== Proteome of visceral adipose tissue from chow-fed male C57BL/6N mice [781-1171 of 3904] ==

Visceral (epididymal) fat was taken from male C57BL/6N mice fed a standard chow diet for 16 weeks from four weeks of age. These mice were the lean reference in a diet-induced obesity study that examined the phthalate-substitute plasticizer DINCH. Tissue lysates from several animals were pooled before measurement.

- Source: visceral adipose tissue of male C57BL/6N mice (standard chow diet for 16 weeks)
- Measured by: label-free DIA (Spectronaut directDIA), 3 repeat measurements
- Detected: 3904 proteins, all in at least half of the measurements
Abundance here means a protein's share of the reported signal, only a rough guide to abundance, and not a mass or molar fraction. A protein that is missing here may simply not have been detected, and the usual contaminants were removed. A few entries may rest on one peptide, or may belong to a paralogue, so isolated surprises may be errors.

Rank	Gene	Description	Abundance (ppm)
781	Cryz	Quinone oxidoreductase	120
782	Psph	Phosphoserine phosphatase	120
783	Pqbp1	Polyglutamine-binding protein 1	120
784	Rps4x	Small ribosomal subunit protein eS4	120
785	Gm2a	Ganglioside GM2 activator	120
786	Iars2	Isoleucine--tRNA ligase, mitochondrial	120
787	Foxl2	Forkhead box protein L2	120
788	Plbd2	Putative phospholipase B-like 2	120
789	Elavl1	ELAV-like protein 1	120
790	Gng5	Guanine nucleotide-binding protein G(I)/G(S)/G(O) subunit gamma-5	120
791	Plac8	Placenta-specific gene 8 protein	120
792	Tppp3	Tubulin polymerization-promoting protein family member 3	120
793	Cpne1	Copine-1	120
794	Lman2	Vesicular integral-membrane protein VIP36	120
795	Glod4	Glyoxalase domain-containing protein 4	120
796	Slc27a1	Long-chain fatty acid transport protein 1	110
797	Psma1	Proteasome subunit alpha type-1	110
798	Vps26a	Vacuolar protein sorting-associated protein 26A	110
799	Man1a1	Mannosyl-oligosaccharide 1,2-alpha-mannosidase IA	110
800	Slc3a2	Amino acid transporter heavy chain SLC3A2	110
801	Ttn	Titin	110
802	Acad9	Complex I assembly factor ACAD9, mitochondrial	110
803	Alad	Delta-aminolevulinic acid dehydratase	110
804	Immt	MICOS complex subunit Mic60	110
805	Psmd9	26S proteasome non-ATPase regulatory subunit 9	110
806	Ddx39b	Spliceosome RNA helicase Ddx39b	110
807	Denr	Density-regulated protein	110
808	Nucks1	Nuclear ubiquitous casein and cyclin-dependent kinase substrate 1	110
809	Wasf2	Actin-binding protein WASF2	110
810	Galk1	Galactokinase	110
811	Gstm6	Glutathione S-transferase Mu 6	110
812	Mars1	Methionine--tRNA ligase, cytoplasmic	110
813	Mesd	LRP chaperone MESD	110
814	Capg	Macrophage-capping protein	110
815	Brf2	Transcription factor IIIB 50 kDa subunit	110
816	Col6a4	Collagen alpha-4(VI) chain	110
817	Tpr	Nucleoprotein TPR	110
818	Nqo2	Ribosyldihydronicotinamide dehydrogenase [quinone]	110
819	Sarnp	SAP domain-containing ribonucleoprotein	110
820	Chpt1	Cholinephosphotransferase 1	110
821	Hcls1	Hematopoietic lineage cell-specific protein	110
822	H1-0	Histone H1.0	110
823	Got1	Aspartate aminotransferase, cytoplasmic	110
824	Sh3gl1	Endophilin-A2	110
825	Marf1	Meiosis regulator and mRNA stability factor 1	110
826	Akirin1	Akirin-1	110
827	Iqgap1	Ras GTPase-activating-like protein IQGAP1	110
828	Ass1	Argininosuccinate synthase	110
829	Tppp	Tubulin polymerization-promoting protein	110
830	Tpm3	Tropomyosin alpha-3 chain	110
831	Tuba4a	Tubulin alpha-4A chain	110
832	Srsf7	Serine/arginine-rich splicing factor 7	110
833	Rab5c	Ras-related protein Rab-5C	110
834	Col6a2	Collagen alpha-2(VI) chain	110
835	Npl	N-acetylneuraminate lyase	110
836	Pdlim1	PDZ and LIM domain protein 1	110
837	Chdh	Choline dehydrogenase, mitochondrial	110
838	Gyg1	Glycogenin-1	110
839	Hmgcl	Hydroxymethylglutaryl-CoA lyase, mitochondrial	110
840	Eml2	Echinoderm microtubule-associated protein-like 2	110
841	Hnrnpu	Heterogeneous nuclear ribonucleoprotein U	110
842	Naca	Nascent polypeptide-associated complex subunit alpha, muscle-specific form	110
843	Nudt10	Diphosphoinositol polyphosphate phosphohydrolase 3-alpha	110
844	Prkaca	cAMP-dependent protein kinase catalytic subunit alpha	110
845	Coro1c	Coronin-1C	110
846	Samhd1	Deoxynucleoside triphosphate triphosphohydrolase SAMHD1	110
847	Bcap31	B-cell receptor-associated protein 31	110
848	Col4a1	Collagen alpha-1(IV) chain	110
849	Psmc6	26S proteasome regulatory subunit 10B	110
850	Nono	Non-POU domain-containing octamer-binding protein	110
851	Ptpn11	Tyrosine-protein phosphatase non-receptor type 11	110
852	Sri	Sorcin	110
853	Stx7	Syntaxin-7	110
854	Por	NADPH--cytochrome P450 reductase	110
855	Apod	Apolipoprotein D	110
856	Pck1	Phosphoenolpyruvate carboxykinase, cytosolic [GTP]	110
857	Glrx3	Glutaredoxin-3	110
858	Ldhb	L-lactate dehydrogenase B chain	110
859	Elob	Elongin-B	110
860	Pycr3	Pyrroline-5-carboxylate reductase 3	110
861	Ufm1	Ubiquitin-fold modifier 1	110
862	Gpi	Glucose-6-phosphate isomerase	100
863	Gsr	Glutathione reductase, mitochondrial	100
864	Eif3g	Eukaryotic translation initiation factor 3 subunit G	100
865	Lamtor4	Ragulator complex protein LAMTOR4	100
866	Srsf5	Serine/arginine-rich splicing factor 5	100
867	Rras	Ras-related protein R-Ras	100
868	Rab7a	Ras-related protein Rab-7a	100
869	Hebp1	Heme-binding protein 1	100
870	Nsfl1c	NSFL1 cofactor p47	100
871	Stom	Stomatin	100
872	Agr2	Anterior gradient protein 2 homolog	100
873	Gars1	Glycine--tRNA ligase	100
874	Fkbp3	Peptidyl-prolyl cis-trans isomerase FKBP3	100
875	Anpep	Aminopeptidase N	100
876	Pnp	Purine nucleoside phosphorylase	100
877	Pgls	6-phosphogluconolactonase	100
878	Psmc5	26S proteasome regulatory subunit 8	100
879	Rhoa	Transforming protein RhoA	100
880	Hnrnpul2	Heterogeneous nuclear ribonucleoprotein U-like protein 2	100
881	Lamp1	Lysosome-associated membrane glycoprotein 1	100
882	Pex1	Peroxisomal ATPase PEX1	100
883	Rab1b	Ras-related protein Rab-1B	100
884	Gss	Glutathione synthetase	100
885	Dars1	Aspartate--tRNA ligase, cytoplasmic	100
886	Ptgr2	Prostaglandin reductase 2	100
887	Gclm	Glutamate--cysteine ligase regulatory subunit	100
888	Appl1	DCC-interacting protein 13-alpha	100
889	Ndufc2	NADH dehydrogenase [ubiquinone] 1 subunit C2	100
890	Susd2	Sushi domain-containing protein 2	100
891	Aldob	Fructose-bisphosphate aldolase B	100
892	Ola1	Obg-like ATPase 1	100
893	Prpf19	Pre-mRNA-processing factor 19	99
894	Dcaf8	DDB1- and CUL4-associated factor 8	99
895	Npr3	Atrial natriuretic peptide receptor 3	99
896	Kank3	KN motif and ankyrin repeat domain-containing protein 3	99
897	Anp32a	Acidic leucine-rich nuclear phosphoprotein 32 family member A	99
898	Eif3j1	Eukaryotic translation initiation factor 3 subunit J-A	99
899	Pin1	Peptidyl-prolyl cis-trans isomerase NIMA-interacting 1	99
900	Rps5	Small ribosomal subunit protein uS7	99
901	Acad8	Isobutyryl-CoA dehydrogenase, mitochondrial	98
902	Cth	Cystathionine gamma-lyase	98
903	Psmc1	26S proteasome regulatory subunit 4	98
904	Mccc2	Methylcrotonoyl-CoA carboxylase beta chain, mitochondrial	98
905	Ropn1	Ropporin-1	97
906	Psmd5	26S proteasome non-ATPase regulatory subunit 5	97
907	Ltbp4	Latent-transforming growth factor beta-binding protein 4	97
908	Acy3	N-acyl-aromatic-L-amino acid amidohydrolase (carboxylate-forming)	97
909	Aebp1	Adipocyte enhancer-binding protein 1	97
910	Rab18	Ras-related protein Rab-18	97
911	Psmd14	26S proteasome non-ATPase regulatory subunit 14	97
912	Capza2	F-actin-capping protein subunit alpha-2	97
913	Npm1	Nucleophosmin	96
914	Bag3	BAG family molecular chaperone regulator 3	96
915	H2-D1	H-2 class I histocompatibility antigen, D-B alpha chain	96
916	Chp1	Calcineurin B homologous protein 1	96
917	Sepsecs	O-phosphoseryl-tRNA(Sec) selenium transferase	96
918	Mpz	Myelin protein P0	96
919	Csnk2a1	Casein kinase II subunit alpha	96
920	Ruvbl1	RuvB-like 1	96
921	Col4a3	Collagen alpha-3(IV) chain	96
922	Mthfd1l	Monofunctional C1-tetrahydrofolate synthase, mitochondrial	96
923	Eef1a2	Elongation factor 1-alpha 2	95
924	Cap1	Adenylyl cyclase-associated protein 1	95
925	Uggt1	UDP-glucose:glycoprotein glucosyltransferase 1	95
926	F2	Prothrombin	95
927	Acot9	Acyl-coenzyme A thioesterase 9, mitochondrial	95
928	Gpx4	Phospholipid hydroperoxide glutathione peroxidase GPX4	95
929	Smpd2	Sphingomyelin phosphodiesterase 2	95
930	Ehd3	EH domain-containing protein 3	95
931	Dtd2	D-aminoacyl-tRNA deacylase 2	95
932	Ptbp1	Polypyrimidine tract-binding protein 1	95
933	Rbm14	RNA-binding protein 14	94
934	Mtf2	Metal-response element-binding transcription factor 2	94
935	Suclg2	Succinate--CoA ligase [GDP-forming] subunit beta, mitochondrial	94
936	Parva	Alpha-parvin	94
937	Rps25	Small ribosomal subunit protein eS25	94
938	Crocc2	Ciliary rootlet coiled-coil protein 2	94
939	Abhd5	1-acylglycerol-3-phosphate O-acyltransferase ABHD5	94
940	Cps1	Carbamoyl-phosphate synthase [ammonia], mitochondrial	94
941	Grpel1	GrpE protein homolog 1, mitochondrial	94
942	P01843	Ig lambda-1 chain C region	93
943	Xdh	Xanthine dehydrogenase/oxidase	93
944	Tra2b	Transformer-2 protein homolog beta	93
945	Cyc1	Cytochrome c1, heme protein, mitochondrial	93
946	Ak1	Adenylate kinase isoenzyme 1	93
947	Pfn2	Profilin-2	93
948	Enpep	Glutamyl aminopeptidase	93
949	Dguok	Deoxyguanosine kinase, mitochondrial	93
950	Rac1	Ras-related C3 botulinum toxin substrate 1	93
951	Rpl31	Large ribosomal subunit protein eL31	93
952	Hsd11b1	11-beta-hydroxysteroid dehydrogenase 1	92
953	Ugp2	UTP--glucose-1-phosphate uridylyltransferase	92
954	Chmp2a	Charged multivesicular body protein 2a	92
955	Rpl32	Large ribosomal subunit protein eL32	92
956	Canx	Calnexin	92
957	Idh2	Isocitrate dehydrogenase [NADP], mitochondrial	91
958	Atp5f1d	ATP synthase F(1) complex subunit delta, mitochondrial	91
959	Hspa1l	Heat shock 70 kDa protein 1-like	91
960	Ahcyl1	S-adenosylhomocysteine hydrolase-like protein 1	91
961	Ctbs	Di-N-acetylchitobiase	91
962	U2af1	Splicing factor U2AF 35 kDa subunit	91
963	Dbnl	Drebrin-like protein	91
964	Haao	3-hydroxyanthranilate 3,4-dioxygenase	91
965	Fuca1	Tissue alpha-L-fucosidase	91
966	Cacybp	Calcyclin-binding protein	91
967	Chmp1a	Charged multivesicular body protein 1a	90
968	Hspb9	Heat shock protein beta-9	90
969	Eif3i	Eukaryotic translation initiation factor 3 subunit I	90
970	Aldh4a1	Delta-1-pyrroline-5-carboxylate dehydrogenase, mitochondrial	90
971	Mup1	Major urinary protein 1	90
972	Aars1	Alanine--tRNA ligase, cytoplasmic	90
973	F13a1	Coagulation factor XIII A chain	90
974	Lgals3	Galectin-3	90
975	Atp2b4	Plasma membrane calcium-transporting ATPase 4	89
976	Spr	Sepiapterin reductase	89
977	Lactb2	Endoribonuclease LACTB2	89
978	Cops4	COP9 signalosome complex subunit 4	89
979	Atp6v0d1	V-type proton ATPase subunit d 1	89
980	Aldoc	Fructose-bisphosphate aldolase C	89
981	Trarg1	Trafficking regulator of GLUT4 1	89
982	Snrpd3	Small nuclear ribonucleoprotein Sm D3	88
983	Lonp1	Lon protease homolog, mitochondrial	88
984	Hspa4l	Heat shock 70 kDa protein 4L	88
985	Hsdl2	Hydroxysteroid dehydrogenase-like protein 2	88
986	Efemp1	EGF-containing fibulin-like extracellular matrix protein 1	88
987	Ezr	Ezrin	88
988	Flot1	Flotillin-1	87
989	Srsf4	Serine/arginine-rich splicing factor 4	87
990	Lyplal1	Lysophospholipase-like protein 1	87
991	Cops6	COP9 signalosome complex subunit 6	87
992	Mup2	Major urinary protein 2	87
993	Rpl11	Large ribosomal subunit protein uL5	87
994	Paip1	Polyadenylate-binding protein-interacting protein 1	87
995	Ndufa10	NADH dehydrogenase [ubiquinone] 1 alpha subcomplex subunit 10, mitochondrial	86
996	Lama5	Laminin subunit alpha-5	86
997	Tomm22	Mitochondrial import receptor subunit TOM22 homolog	86
998	Prph	Peripherin	86
999	Cnn3	Calponin-3	86
1000	Hook3	Protein Hook homolog 3	86
1001	Ube2k	Ubiquitin-conjugating enzyme E2 K	86
1002	Etfdh	Electron transfer flavoprotein-ubiquinone oxidoreductase, mitochondrial	86
1003	Dusp3	Dual specificity protein phosphatase 3	86
1004	Rbm8a	RNA-binding protein 8A	86
1005	Ranbp1	Ran-specific GTPase-activating protein	86
1006	Fxr2	RNA-binding protein FXR2	85
1007	Cdh13	Cadherin-13	85
1008	Serbp1	SERPINE1 mRNA-binding protein 1	85
1009	Arg1	Arginase-1	85
1010	Pura	Transcriptional activator protein Pur-alpha	85
1011	Ccdc6	Coiled-coil domain-containing protein 6	85
1012	P01675	Ig kappa chain V-VI region XRPC 44	85
1013	Mapk1	Mitogen-activated protein kinase 1	85
1014	Tmod3	Tropomodulin-3	85
1015	Itga6	Integrin alpha-6	84
1016	Txndc5	Thioredoxin domain-containing protein 5	84
1017	Cpn2	Carboxypeptidase N subunit 2	84
1018	Pabpn1	Polyadenylate-binding protein 2	84
1019	Vamp3	Vesicle-associated membrane protein 3	84
1020	Clic1	Chloride intracellular channel protein 1	84
1021	Eef1b	Elongation factor 1-beta	84
1022	Tubb2a	Tubulin beta-2A chain	84
1023	Mfap5	Microfibrillar-associated protein 5	84
1024	Ggt1	Glutathione hydrolase 1 proenzyme	84
1025	Fscn1	Fascin	83
1026	Calu	Calumenin	83
1027	Crk	Adapter molecule crk	83
1028	Acot13	Acyl-coenzyme A thioesterase 13	83
1029	Acot2	Acyl-coenzyme A thioesterase 2, mitochondrial	83
1030	Taok1	Serine/threonine-protein kinase TAO1	83
1031	Fbp1	Fructose-1,6-bisphosphatase 1	83
1032	Caprin1	Caprin-1	83
1033	Oplah	5-oxoprolinase	83
1034	Add3	Gamma-adducin	83
1035	Itga7	Integrin alpha-7	83
1036	P01634	Ig kappa chain V-V region MOPC 21	82
1037	Snx6	Sorting nexin-6	82
1038	Rpl27a	Large ribosomal subunit protein uL15	82
1039	Ccs	Copper chaperone for superoxide dismutase	82
1040	Rps11	Small ribosomal subunit protein uS17	82
1041	Iah1	Isoamyl acetate-hydrolyzing esterase 1 homolog	82
1042	Tjp1	Tight junction protein 1	82
1043	Crip2	Cysteine-rich protein 2	82
1044	Srrm2	Serine/arginine repetitive matrix protein 2	82
1045	Ptbp2	Polypyrimidine tract-binding protein 2	81
1046	Guk1	Guanylate kinase	81
1047	Cand1	Cullin-associated NEDD8-dissociated protein 1	81
1048	Ywhaq	14-3-3 protein theta	81
1049	Tubb3	Tubulin beta-3 chain	81
1050	Rbx1	E3 ubiquitin-protein ligase RBX1	81
1051	Nucb2	Nucleobindin-2	81
1052	Gamt	Guanidinoacetate N-methyltransferase	81
1053	Aspn	Asporin	81
1054	Nif3l1	NIF3-like protein 1	80
1055	Ment	Protein MENT	80
1056	Mthfd1	C-1-tetrahydrofolate synthase, cytoplasmic	80
1057	Eif6	Eukaryotic translation initiation factor 6	80
1058	Ncstn	Nicastrin	80
1059	Sgcd	Delta-sarcoglycan	80
1060	Cpne3	Copine-3	80
1061	Smap1	Stromal membrane-associated protein 1	80
1062	Ttc38	Tetratricopeptide repeat protein 38	80
1063	Hdac6	Protein deacetylase HDAC6	80
1064	Pon3	Serum paraoxonase/lactonase 3	79
1065	Ap1b1	AP-1 complex subunit beta-1	79
1066	Eps15	Epidermal growth factor receptor substrate 15	79
1067	Cpsf6	Cleavage and polyadenylation specificity factor subunit 6	79
1068	Dpp4	Dipeptidyl peptidase 4	79
1069	Dhrs4	Dehydrogenase/reductase SDR family member 4	79
1070	Naga	Alpha-N-acetylgalactosaminidase	79
1071	Aifm1	Apoptosis-inducing factor 1, mitochondrial	79
1072	Cryl1	Lambda-crystallin homolog	79
1073	Pglyrp2	N-acetylmuramoyl-L-alanine amidase	79
1074	Mat2a	S-adenosylmethionine synthase isoform type-2	79
1075	Septin11	Septin-11	79
1076	Septin9	Septin-9	78
1077	Ndufs2	NADH dehydrogenase [ubiquinone] iron-sulfur protein 2, mitochondrial	78
1078	Ran	GTP-binding nuclear protein Ran	78
1079	Hibch	3-hydroxyisobutyryl-CoA hydrolase, mitochondrial	78
1080	Capza1	F-actin-capping protein subunit alpha-1	78
1081	Lin7c	Protein lin-7 homolog C	78
1082	Apoe	Apolipoprotein E	78
1083	Postn	Periostin	78
1084	Ssr1	Translocon-associated protein subunit alpha	78
1085	P01672	Ig kappa chain V-III region PC 7940	78
1086	Eif3c	Eukaryotic translation initiation factor 3 subunit C	78
1087	Vasp	Vasodilator-stimulated phosphoprotein	77
1088	Apip	Methylthioribulose-1-phosphate dehydratase	77
1089	Nck1	SH2/SH3 adapter protein Nck1	77
1090	Krt7	Keratin, type II cytoskeletal 7	77
1091	Sec13	Protein SEC13 homolog	77
1092	Hoga1	4-hydroxy-2-oxoglutarate aldolase, mitochondrial	77
1093	Lims1	LIM and senescent cell antigen-like-containing domain protein 1	77
1094	Cd34	Hematopoietic progenitor cell antigen CD34	77
1095	Fbln1	Fibulin-1	77
1096	Serpinb5	Serpin B5	77
1097	Map4k4	Mitogen-activated protein kinase kinase kinase kinase 4	77
1098	C8g	Complement component C8 gamma chain	77
1099	Ddb1	DNA damage-binding protein 1	76
1100	Rps18	Small ribosomal subunit protein uS13	76
1101	Thop1	Thimet oligopeptidase	76
1102	Ptgds	Prostaglandin-H2 D-isomerase	76
1103	Lta4h	Leukotriene A-4 hydrolase	76
1104	Fkbp9	Peptidyl-prolyl cis-trans isomerase FKBP9	76
1105	Hmgn2	Non-histone chromosomal protein HMG-17	76
1106	Ptpa	Serine/threonine-protein phosphatase 2A activator	76
1107	Dazap1	DAZ-associated protein 1	76
1108	Ube2i	SUMO-conjugating enzyme UBC9	76
1109	Hdgf	Hepatoma-derived growth factor	76
1110	Gmpr2	GMP reductase 2	76
1111	Myl6b	Myosin light chain 6B	76
1112	Cfl2	Cofilin-2	76
1113	Ppp1r12c	Protein phosphatase 1 regulatory subunit 12C	76
1114	Serpina3n	Serine protease inhibitor A3N	75
1115	Gnaq	Guanine nucleotide-binding protein G(q) subunit alpha	75
1116	Phldb1	Pleckstrin homology-like domain family B member 1	75
1117	Lims2	LIM and senescent cell antigen-like-containing domain protein 2	75
1118	Echdc3	Enoyl-CoA hydratase domain-containing protein 3, mitochondrial	75
1119	Garin3	Golgi-associated RAB2B interactor protein 3	75
1120	Cdh5	Cadherin-5	75
1121	Trim28	Transcription intermediary factor 1-beta	75
1122	Hint2	Adenosine 5'-monophosphoramidase HINT2	75
1123	Cnpy3	Protein canopy homolog 3	74
1124	Pafah1b3	Platelet-activating factor acetylhydrolase IB subunit alpha1	74
1125	M6pr	Cation-dependent mannose-6-phosphate receptor	74
1126	Gabarapl2	Gamma-aminobutyric acid receptor-associated protein-like 2	74
1127	Tubb6	Tubulin beta-6 chain	74
1128	Htr2c	5-hydroxytryptamine receptor 2C	74
1129	Arl1	ADP-ribosylation factor-like protein 1	74
1130	Edf1	Endothelial differentiation-related factor 1	73
1131	B2m	Beta-2-microglobulin	73
1132	Ntan1	Protein N-terminal asparagine amidohydrolase	73
1133	Ablim2	Actin-binding LIM protein 2	73
1134	Rab6a	Ras-related protein Rab-6A	73
1135	Kank2	KN motif and ankyrin repeat domain-containing protein 2	73
1136	Srrt	Serrate RNA effector molecule homolog	73
1137	Arhgap1	Rho GTPase-activating protein 1	73
1138	Uso1	General vesicular transport factor p115	73
1139	Uqcrc2	Cytochrome b-c1 complex subunit 2, mitochondrial	73
1140	Eln	Elastin	73
1141	Rps20	Small ribosomal subunit protein uS10	73
1142	Tdrp	Testis development-related protein	73
1143	Tbcc	Tubulin-specific chaperone C	73
1144	Atp1b1	Sodium/potassium-transporting ATPase subunit beta-1	73
1145	Ppp1cc	Serine/threonine-protein phosphatase PP1-gamma catalytic subunit	72
1146	Aldh3a1	Aldehyde dehydrogenase, dimeric NADP-preferring	72
1147	Lypla1	Acyl-protein thioesterase 1	72
1148	Cyb5r3	NADH-cytochrome b5 reductase 3	72
1149	Rab14	Ras-related protein Rab-14	72
1150	Gstm7	Glutathione S-transferase Mu 7	72
1151	Dnajc8	DnaJ homolog subfamily C member 8	72
1152	Sbds	Ribosome maturation protein SBDS	72
1153	Ndrg1	Protein NDRG1	72
1154	Kif5b	Kinesin-1 heavy chain	72
1155	G3bp1	Ras GTPase-activating protein-binding protein 1	72
1156	Pafah1b2	Platelet-activating factor acetylhydrolase IB subunit alpha2	72
1157	Rpl7a	Large ribosomal subunit protein eL8	72
1158	Fkbp5	Peptidyl-prolyl cis-trans isomerase FKBP5	71
1159	Slc25a11	Mitochondrial 2-oxoglutarate/malate carrier protein	71
1160	Serpinf2	Alpha-2-antiplasmin	71
1161	Sh3bgrl3	SH3 domain-binding glutamic acid-rich-like protein 3	71
1162	Cav2	Caveolin-2	71
1163	Vnn1	Pantetheinase	71
1164	Gpld1	Phosphatidylinositol-glycan-specific phospholipase D	71
1165	Ido1	Indoleamine 2,3-dioxygenase 1	71
1166	Strn	Striatin	71
1167	Blvra	Biliverdin reductase A	71
1168	Myl1	Myosin light chain 1/3, skeletal muscle isoform	71
1169	Kctd12	BTB/POZ domain-containing protein KCTD12	71
1170	Vdac2	Non-selective voltage-gated ion channel VDAC2	71
1171	Rela	Transcription factor p65	70